Title: Family with sequence similarity 13, member B (Fam13b), Rattus norvegicus [A0A8I5ZRM9]

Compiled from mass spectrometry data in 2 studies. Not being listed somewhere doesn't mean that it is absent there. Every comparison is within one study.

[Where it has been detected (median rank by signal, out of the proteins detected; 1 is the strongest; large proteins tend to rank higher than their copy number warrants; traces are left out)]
spermatids — #2400 of 4200 (1 study)
spermatocytes — #2800 of 4300 (1 study)
INS-1E cells — #6300 of 10000 (1 study)

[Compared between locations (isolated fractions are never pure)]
cytoplasm vs total lysate, in Rattus norvegicus INS-1E cells: 2× higher (n=3)